== 4-Hydroxyquinoline ==

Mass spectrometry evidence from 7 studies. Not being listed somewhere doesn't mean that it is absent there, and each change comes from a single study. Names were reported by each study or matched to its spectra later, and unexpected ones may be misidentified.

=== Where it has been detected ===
- blood serum (Homo sapiens) | 1 study
- urine (Homo sapiens) | 1 study
- cecal contents (Mus musculus) | 1 study
- cecal contents (Mus musculus with Eggerthella lenta) | 1 study
- large intestine contents (Mus musculus) | 1 study
- large intestine contents (Mus musculus with Eggerthella lenta) | 1 study
- small intestine contents (Mus musculus) | 1 study
- small intestine contents (Mus musculus with Eggerthella lenta) | 1 study
- blood serum (Mus musculus) | 1 study
- heart (Mus musculus) | 1 study
- cultured cells (Porphyromonas gingivalis) | 1 study
- cerebral cortex (Rattus norvegicus) | 1 study

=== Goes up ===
- curcumin vs untreated, 24 h anaerobic growth in TSB, in Porphyromonas gingivalis ATCC 33277 cells grown in TSB: 2.1-fold (n=3)

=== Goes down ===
- infested gallery phloem vs adjacent uninfested phloem, in phloem of green ash (Fraxinus pennsylvanica) trees infested by emerald ash borer, sampled in a natural forest: quantified only in Green ash adjacent phloem (n=4)
- infested gallery phloem vs adjacent uninfested phloem, in phloem of white ash (Fraxinus americana) trees infested by emerald ash borer, sampled in a natural forest: quantified only in White ash adjacent phloem (n=4)